Bowman-Birk type wound-induced proteinase inhibitor WIP1 (A0A1D6MMA1) in Zea mays

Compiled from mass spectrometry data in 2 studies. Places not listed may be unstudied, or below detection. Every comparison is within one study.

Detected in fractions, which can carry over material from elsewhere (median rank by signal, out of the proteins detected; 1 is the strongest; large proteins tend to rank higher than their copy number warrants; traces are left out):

leaf, depleted of abundant proteins  #220 of 2100 (1 study)
root apoplast, apoplastic fluid  #230 of 1200 (1 study)

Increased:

drought (10 days) vs well-watered, in inbred B73 — RuBisCO-depleted leaf extracts of maize inbred B73 — 4.2-fold (n=3)